Homo sapiens CUTA – Protein CutA (entries 1 to 299 of 897)

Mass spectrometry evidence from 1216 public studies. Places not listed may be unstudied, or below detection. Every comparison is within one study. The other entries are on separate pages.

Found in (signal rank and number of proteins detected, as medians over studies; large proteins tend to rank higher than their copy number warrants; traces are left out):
QBI-293 cells	no. 170 of 7000 (1 study)
Flp-In 293 cells	no. 250 of 7700 (1 study)
CaOV3 cells	no. 200 of 5000 (1 study)
VL-17A cells	no. 240 of 6100 (1 study)
HMC3 cells	no. 290 of 8100 (2 studies, 170 to 400)
bone marrow mesenchymal progenitor cells	no. 200 of 3500 (1 study)
seminal plasma	no. 93 of 780 (1 study)
semen	no. 120 of 1300 (2 studies, 100 to 140)
choroid plexus organoids	no. 280 of 6300 (1 study)
OVSAHO cells	no. 250 of 5000 (1 study)
substantia nigra	no. 260 of 4800 (3 studies, 160 to 830)
olfactory neuroepithelial cells	no. 210 of 2900 (1 study)
NCI-H660 cells	no. 380 of 9500 (1 study)
teratoma	no. 250 of 3400 (1 study)
mobilized peripheral blood CD34+ cells	no. 390 of 8300 (1 study)
LP-1 cells	no. 390 of 8100 (1 study)
HEK293 Flp-In cells	no. 400 of 8400 (1 study)
OPM-2 cells	no. 400 of 8100 (1 study)
aortic smooth muscle cells	no. 330 of 5300 (1 study)
iPSC-derived cardiomyocyte differentiation culture	no. 320 of 4400 (1 study)
endothelial colony forming cells	no. 440 of 8300 (1 study)
ES-2 cells	no. 340 of 4800 (1 study)
KURAMOCHI cells	no. 350 of 5100 (1 study)
tear fluid	no. 270 of 3000 (5 studies, 160 to 2200)
kidney organoids	no. 290 of 3500 (1 study)
HEL cells	no. 360 of 5500 (1 study)
carotid artery	no. 180 of 1200 (2 studies, 160 to 200)
cardiac endothelial cells	no. 480 of 8400 (1 study)
iPSC-derived dopaminergic neurons	no. 490 of 8800 (1 study)
EGI-1 cells	no. 400 of 5800 (1 study)
anterior lens capsule	no. 430 of 5500 (1 study)
hepatocyte-like cells	no. 340 of 3300 (1 study)
OMM2.5 cells	no. 340 of 3400 (1 study)
femoral artery	no. 370 of 3600 (1 study)
bone marrow plasma cells	no. 380 of 3900 (1 study)
liver endothelial cells	no. 570 of 8400 (1 study)
leukemic stem/progenitor cells	no. 550 of 7800 (1 study)
blood outgrowth endothelial cells	no. 580 of 8300 (1 study)
MEG-01 cells	no. 570 of 7300 (2 studies, 270 to 860)
dermal interstitial fluid	no. 240 of 1300 (1 study)
HFFF-TERT fibroblasts (Homo sapiens with human cytomegalovirus)	no. 510 of 5800 (1 study)
AC16 cells	no. 560 of 6500 (2 studies, 470 to 650)
PeTa cells	no. 420 of 3700 (1 study)
articular chondrocytes	no. 600 of 7200 (1 study)
skin organoid epidermis	no. 590 of 7100 (1 study)
lung endothelial cells	no. 650 of 8500 (1 study)
bone marrow mesenchymal stromal cells	no. 490 of 4800 (2 studies, 220 to 760)
infrarenal aorta	no. 350 of 2300 (1 study)
HMEC-1 cells	no. 420 of 3300 (1 study)
KGN cells	no. 460 of 4100 (3 studies, 400 to 1000)
bronchial epithelial cells	no. 540 of 5500 (1 study)
iPSC-derived cardiomyocytes	no. 570 of 6000 (7 studies, 360 to 2100)
kidney endothelial cells	no. 680 of 8500 (1 study)
medulla oblongata	no. 400 of 2900 (1 study)
cerebrospinal fluid	no. 210 of 760 (26 studies, middle half 160 to 300)
dentate gyrus	no. 520 of 4900 (1 study)
cerebellar white matter	no. 230 of 890 (1 study)
vertebra	no. 580 of 5700 (1 study)
brain endothelial cells	no. 700 of 8500 (1 study)
Tig120 fibroblasts	no. 450 of 3500 (1 study)
endometrium	no. 480 of 4000 (1 study)
MDA-MB-415 cells	no. 490 of 4000 (1 study)
chronic lymphocytic leukemia cells	no. 480 of 3800 (3 studies, 180 to 1400)
medulloblastoma	no. 680 of 7700 (2 studies, 560 to 800)
JHOC-5 cells	no. 550 of 5100 (1 study)
jejunal enteroids	no. 640 of 6700 (1 study)
melanoma tumor	no. 410 of 2700 (1 study)
LUHMES cells	no. 550 of 4700 (2 studies, 160 to 940)
glioblastoma cells	no. 570 of 5000 (6 studies, 240 to 2800)
HFF-1 cells (Homo sapiens with Monkeypox virus)	no. 440 of 3000 (1 study)
dorsal subventricular zone	no. 220 of 770 (1 study)
cancer-associated fibroblasts	no. 650 of 6400 (1 study)
MKL-1 cells (Homo sapiens with Merkel cell polyomavirus)	no. 510 of 3900 (1 study)
HEK293A cells	no. 540 of 4400 (1 study)
WaGa cells (Homo sapiens with Merkel cell polyomavirus)	no. 530 of 4200 (1 study)
A375R cells	no. 620 of 5600 (1 study)
MNT-1 cells	no. 630 of 5800 (2 studies, 410 to 860)
cerebellar cortex	no. 240 of 790 (1 study)
aqueous humor	no. 230 of 740 (6 studies, 59 to 360)
subplate	no. 240 of 830 (1 study)
striatum	no. 240 of 840 (1 study)
aortic valve	no. 530 of 3800 (1 study)
prostate cancer cells	no. 840 of 9600 (1 study)
thyroid gland	no. 540 of 4000 (3 studies, 350 to 580)
HCC1937 cells	no. 560 of 4100 (1 study)
cholangiocytes	no. 760 of 7500 (1 study)
Huh7 xenograft tumor (Homo sapiens with Mus musculus)	no. 590 of 4400 (1 study)
A2780 cells	no. 700 of 6100 (4 studies, 530 to 1200)
medial ganglionic eminence	no. 250 of 760 (1 study)
cultured adipocytes	no. 700 of 6000 (1 study)
amygdala	no. 370 of 1700 (1 study)
colorectal tumor	no. 650 of 5100 (4 studies, 500 to 1900)
RPE1 cells	no. 570 of 3800 (4 studies, 260 to 1800)
urine	no. 360 of 1500 (7 studies, 150 to 1000)
medulloblastoma tumor	no. 840 of 8300 (1 study)
pancreatic cancer cell lines	no. 550 of 3500 (1 study)
cardiac organoids	no. 670 of 5200 (2 studies, 140 to 1200)
DKFZ-BT66 cells	no. 710 of 5700 (1 study)
skull	no. 610 of 4200 (2 studies, 560 to 660)
SK-N-BE(2)-C cells	no. 650 of 4700 (1 study)
spinal cord	no. 270 of 820 (1 study)
hepatic progenitor cells	no. 550 of 3400 (1 study)
vitreous humor	no. 220 of 560 (3 studies, 41 to 270)
RCC4 cells	no. 760 of 6300 (1 study)
SK-MEL-239 cells	no. 660 of 4700 (1 study)
HCT-15 cells	no. 740 of 5900 (2 studies, 120 to 1400)
cortical neurons	no. 450 of 2200 (1 study)
hTERT RPE-1 cells	no. 820 of 7100 (3 studies, 270 to 1300)
synovial fibroblasts	no. 620 of 4100 (2 studies, 470 to 760)
adipose-derived stem cells	no. 540 of 3100 (1 study)
Huh7 cells (Homo sapiens with Zika virus)	no. 410 of 1800 (1 study)
neural stem cells	no. 900 of 8400 (2 studies, 700 to 1100)
BeWo b30 cells	no. 640 of 4000 (1 study)
Huh7 cells (Homo sapiens with Poliovirus)	no. 420 of 1800 (1 study)
RPMI-8226 cells	no. 700 of 4900 (3 studies, 440 to 1600)
skin tumor	no. 820 of 6500 (1 study)
jejunal mucosa	no. 820 of 6400 (1 study)
epithelial cells	no. 550 of 2900 (1 study)
H1299 cells	no. 880 of 7300 (3 studies, 390 to 3200)
gingival fibroblasts (Homo sapiens with Human alphaherpesvirus 1)	no. 740 of 5200 (1 study)
pancreatic stellate cells	no. 530 of 2600 (2 studies, 340 to 730)
high-grade glioma	no. 620 of 3500 (2 studies, 480 to 750)
cerebral cortex	no. 780 of 5500 (5 studies, 300 to 2100)
epidermis of skin equivalent	no. 640 of 3700 (1 study)
lens	no. 340 of 980 (1 study)
neural progenitor cells	no. 920 of 7300 (3 studies, 410 to 920)
exocrine pancreas	no. 820 of 5800 (2 studies, 300 to 1300)
SK-BR-3 cells	no. 800 of 5600 (3 studies, 310 to 2400)
NT2 cells	no. 850 of 6100 (2 studies, 610 to 1100)
monocyte-derived macrophages	no. 830 of 5800 (5 studies, 730 to 1200)
PSN1 cells	no. 1000 of 8900 (1 study)
adrenal gland	no. 870 of 6300 (3 studies, 320 to 1600)
T47D cells	no. 670 of 3800 (7 studies, 340 to 3200)
ovary	no. 660 of 3600 (2 studies, 410 to 900)
blood neutrophils	no. 650 of 3500 (4 studies, 250 to 1200)
pluripotent stem cells	no. 820 of 5600 (1 study)
bronchial epithelial cells (Homo sapiens with Severe acute respiratory syndrome-related coronavirus)	no. 820 of 5400 (1 study)
ChiPS4 cells	no. 700 of 3900 (1 study)
2-cell embryo	no. 880 of 6100 (1 study)
lung adenocarcinoma cells	no. 860 of 5600 (3 studies, 340 to 980)
OV81.2 cells	no. 970 of 7200 (1 study)
urinary bladder	no. 770 of 4600 (1 study)
SK-OV-3 cells	no. 660 of 3300 (4 studies, 260 to 2600)
carotid atherosclerotic plaque	no. 640 of 3000 (2 studies, 430 to 860)
white matter	no. 590 of 2600 (5 studies, 500 to 1900)
HCA2 fibroblasts	no. 520 of 2000 (1 study)
skin fibroblasts	no. 750 of 4100 (8 studies, middle half 630 to 1300)
retinal pigment epithelium	no. 990 of 7100 (1 study)
gingiva	no. 450 of 1400 (1 study)
iPSC-derived neural stem cells (Homo sapiens with Dengue virus)	no. 460 of 1500 (1 study)
dermal fibroblasts	no. 870 of 5300 (8 studies, middle half 660 to 1100)
MV4-11 cells	no. 940 of 6300 (6 studies, 330 to 2600)
HL-60 cells	no. 870 of 5400 (5 studies, 670 to 3400)
NIH:OVCAR-3 cells	no. 840 of 4900 (1 study)
DU145 cells	no. 950 of 6200 (2 studies, 560 to 1300)
Huh7 cells (Homo sapiens with Dengue virus)	no. 520 of 1800 (1 study)
HEK293 cells	no. 930 of 5900 (42 studies, middle half 630 to 1700)
HMy2.C1R cells	no. 1100 of 7700 (1 study)
Panc-1 cells	no. 890 of 5300 (7 studies, 370 to 6000)
U-87 MG cells	no. 1000 of 7400 (3 studies, 330 to 3600)
H441 cells	no. 1100 of 7700 (2 studies, 430 to 1700)
dental pulp stem cells	no. 810 of 4400 (1 study)
brain	no. 820 of 4500 (4 studies, 520 to 1100)
SK-N-BE(2) cells	no. 1000 of 6600 (2 studies, 510 to 1500)
H292 cells	no. 510 of 1700 (1 study)
lateral ganglionic eminence	no. 340 of 770 (1 study)
cardiac microtissue	no. 710 of 3300 (1 study)
IGROV1 cells	no. 900 of 5200 (1 study)
germinal vesicle oocytes	no. 970 of 6000 (1 study)
glioma stem cells	no. 1000 of 7000 (3 studies, 530 to 1400)
left ventricle myocardium	no. 650 of 2700 (1 study)
colon goblet cells	no. 1000 of 6800 (1 study)
epidermis	no. 650 of 2600 (1 study)
patient-derived tumoroids	no. 1000 of 6600 (1 study)
thyroid	no. 560 of 1900 (1 study)
H4 cells	no. 930 of 5100 (1 study)
jejunal enterocytes	no. 1000 of 6200 (1 study)
Merkel cell carcinoma xenograft tumor (Homo sapiens with Mus musculus)	no. 1300 of 11000 (1 study)
neuroepithelial stem cells	no. 740 of 3200 (1 study)
sensorimotor cortex	no. 740 of 3200 (1 study)
triple-negative breast cancer cells	no. 620 of 2300 (1 study)
skeletal muscle	no. 620 of 2300 (10 studies, middle half 580 to 690)
meningioma	no. 360 of 760 (2 studies, 35 to 690)
right ventricle myocardium	no. 680 of 2600 (1 study)
intrahepatic cholangiocarcinoma cell lines	no. 680 of 2700 (1 study)
NCI-H292 cells	no. 590 of 2000 (1 study)
SW1990 cells	no. 1100 of 7000 (1 study)
skin	no. 690 of 2700 (8 studies, middle half 420 to 970)
iPSC-derived neural stem cells	no. 520 of 1500 (1 study)
bile duct	no. 910 of 4600 (1 study)
iPS cells	no. 830 of 3800 (4 studies, 630 to 1100)
SCaBER cells	no. 990 of 5400 (1 study)
MO3.13 cells	no. 600 of 2000 (3 studies, 390 to 1000)
Huh7 cells	no. 1200 of 7300 (8 studies, middle half 990 to 1700)
MM.1S cells	no. 1000 of 5600 (8 studies, middle half 860 to 1400)
right atrial appendage	no. 870 of 3900 (1 study)
KMS-34 cells	no. 950 of 4700 (1 study)
endometrial stromal cells	no. 500 of 1300 (1 study)
saliva	no. 410 of 860 (4 studies, 320 to 660)
glomeruli	no. 860 of 3800 (2 studies, 760 to 970)
LM3 cells	no. 1000 of 5300 (1 study)
sonicate fluid	no. 450 of 1000 (1 study)
left ventricle	no. 1000 of 5000 (5 studies, 500 to 1900)
iPSC-derived neural stem cells (Homo sapiens with Zika virus)	no. 550 of 1500 (1 study)
HFF-1 cells	no. 980 of 4700 (4 studies, 460 to 1400)
bone marrow	no. 880 of 3800 (2 studies, 810 to 960)
Caki-1 cells	no. 670 of 2200 (3 studies, 400 to 2200)
KCNR cells	no. 1300 of 8700 (1 study)
iPSC-derived astrocytes	no. 1200 of 6900 (3 studies, 280 to 2000)
middle temporal gyrus	no. 820 of 3200 (1 study)
sweat	no. 430 of 920 (2 studies, 430 to 440)
myoblasts (Homo sapiens with Zika virus)	no. 820 of 3300 (1 study)
SaOS-2 cells	no. 1100 of 5400 (2 studies, 840 to 1300)
amniotic fluid	no. 610 of 1800 (1 study)
granulosa cells	no. 920 of 4000 (4 studies, 420 to 1500)
coronary artery endothelial cells	no. 1000 of 4700 (3 studies, 280 to 1800)
kidney tubulointerstitium	no. 1200 of 6800 (1 study)
U2OS cells	no. 1100 of 5400 (17 studies, middle half 860 to 1700)
MRC-5 cells	no. 520 of 1300 (1 study)
bone marrow mesenchymal stem cells	no. 790 of 2900 (2 studies, 140 to 1400)
iPSC-derived macrophages	no. 1200 of 6400 (2 studies, 900 to 1500)
ACH-3P cells	no. 760 of 2600 (1 study)
PANC-1 and stellate cell co-culture	no. 710 of 2200 (1 study)
CD4+ T cells	no. 1300 of 7700 (3 studies, 470 to 3200)
DKFZ-BT40 cells	no. 1100 of 5600 (1 study)
K562 cells	no. 1200 of 6000 (20 studies, middle half 590 to 1900)
BJ fibroblasts	no. 760 of 2500 (1 study)
NT2-D1 cells	no. 1100 of 4800 (1 study)
colon mucosa	no. 940 of 3700 (4 studies, 650 to 2000)
heart	no. 750 of 2400 (4 studies, 290 to 930)
AML blasts	no. 1200 of 5800 (2 studies, 880 to 1500)
OVCAR-3 cells	no. 1300 of 7300 (3 studies, 1100 to 2800)
H4 neuroglioma cells	no. 910 of 3500 (1 study)
AsPC-1 cells	no. 980 of 4000 (1 study)
MAST109 cells	no. 1400 of 8700 (1 study)
coronary artery smooth muscle cells	no. 930 of 3600 (2 studies, 900 to 970)
umbilical vein endothelial cells	no. 1100 of 5400 (5 studies, 810 to 4300)
1BR3-hTERT cells	no. 1300 of 7400 (1 study)
prostate cancer organoids	no. 1300 of 7100 (1 study)
H460 cells	no. 860 of 3000 (1 study)
renal proximal tubular epithelial cells	no. 1400 of 7500 (1 study)
renal proximal tubular epithelial cells (Homo sapiens with BK polyomavirus)	no. 1400 of 7500 (1 study)
HUVEC	no. 1500 of 8500 (3 studies, 620 to 2000)
MOLM-13 cells	no. 1400 of 7600 (2 studies, 800 to 2000)
prostate	no. 1100 of 4700 (2 studies, 990 to 1200)
iPSC-derived midbrain progenitor cells	no. 1300 of 6700 (1 study)
paraganglioma	no. 940 of 3500 (1 study)
blood	no. 490 of 950 (1 study)
HT-29 cells	no. 1400 of 7500 (5 studies, 570 to 3200)
telencephalic organoids	no. 1200 of 5900 (1 study)
frontal cortex	no. 960 of 3500 (6 studies, 710 to 1500)
pluripotent stem cell-derived neurons	no. 1000 of 4100 (1 study)
pancreatic islets	no. 1100 of 4700 (3 studies, 230 to 2600)
circulating osteoprogenitor cells	no. 860 of 2900 (1 study)
breast	no. 770 of 2300 (6 studies, 180 to 3800)
aortic endothelial cells	no. 1300 of 6100 (2 studies, 520 to 2000)
MCF-7 cells	no. 1100 of 4200 (27 studies, middle half 730 to 1900)
SW480 cells	no. 1500 of 8200 (4 studies, 780 to 3800)
HAP1 cells	no. 1400 of 7000 (11 studies, middle half 820 to 1900)
myoblasts	no. 850 of 2700 (2 studies, 810 to 880)
sputum	no. 690 of 1800 (2 studies, 520 to 860)
hESC-derived organoids	no. 1400 of 7200 (1 study)
urothelial cells	no. 1400 of 7500 (1 study)
fibroblasts (Homo sapiens with human cytomegalovirus)	no. 1300 of 6600 (1 study)
myotubes	no. 980 of 3500 (2 studies, 610 to 1300)
RC-K8 cells	no. 1500 of 7800 (1 study)
brainstem organoids	no. 920 of 3000 (1 study)
urothelial cells (Homo sapiens with BK polyomavirus)	no. 1500 of 7500 (1 study)
PC-3 cells	no. 1300 of 6400 (9 studies, middle half 760 to 2100)
HD-MB03 cells	no. 1100 of 4300 (2 studies, 310 to 1900)
SeAx cells	no. 1000 of 3500 (1 study)
Mast97 cells	no. 1600 of 8700 (1 study)
MCF7-TR cells	no. 950 of 3100 (1 study)
pancreatic cancer cells	no. 1400 of 7000 (2 studies, 470 to 2400)
duodenum	no. 660 of 1500 (1 study)
HSC-6 cells	no. 970 of 3200 (1 study)
HEK293T cells	no. 1300 of 5600 (38 studies, middle half 590 to 2300)
intestinal epithelial cell monolayers	no. 1300 of 5500 (1 study)
Ramos cells	no. 1400 of 6700 (2 studies)
prefrontal cortex	no. 1200 of 5100 (2 studies, 400 to 2100)
cardiac fibroblasts	no. 1100 of 3900 (1 study)
mammary gland	no. 530 of 950 (1 study)
LNCaP cells	no. 1400 of 6100 (6 studies, 340 to 2100)
HepG2 cells	no. 1300 of 6000 (20 studies, middle half 750 to 1900)
mature monocyte-derived dendritic cells (Homo sapiens with human herpesvirus 2)	no. 1100 of 3800 (1 study)
SK-N-SH cells	no. 1000 of 3300 (1 study)
DLD-1 cells	no. 1400 of 6600 (5 studies, 1100 to 3800)
ovarian tumor	no. 1500 of 7300 (3 studies, 1100 to 2400)
dental pulp	no. 510 of 870 (1 study)
BT40 cells	no. 1200 of 4600 (1 study)
transplanted colon organoids	no. 1200 of 4700 (1 study)
RKO cells	no. 1300 of 5900 (5 studies, 890 to 4100)
C3A cells	no. 1000 of 3400 (1 study)
bronchial epithelial cells (Homo sapiens with Severe acute respiratory syndrome coronavirus 2)	no. 1300 of 5400 (1 study)
AC16 cells (Homo sapiens with Severe acute respiratory syndrome coronavirus 2)	no. 1200 of 4400 (1 study)
THP-1 macrophages	no. 1200 of 4800 (9 studies, middle half 770 to 1700)
monocyte-derived mature dendritic cells (Homo sapiens with Human alphaherpesvirus 2)	no. 1100 of 3900 (1 study)
LN-18 cells	no. 840 of 2300 (1 study)
cerebral organoids	no. 1300 of 5700 (8 studies, middle half 700 to 1800)